Drosophila melanogaster Leishmanolysin-like peptidase (Invadolysin)

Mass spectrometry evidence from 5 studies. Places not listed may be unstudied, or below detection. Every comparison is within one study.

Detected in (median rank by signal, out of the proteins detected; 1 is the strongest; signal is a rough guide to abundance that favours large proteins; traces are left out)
- prepupa | rank 2500 of 6900 (1 study)
- head | rank 2300 of 5300 (3 studies, 1800 to 2600)
- testis | rank 2700 of 5700 (1 study)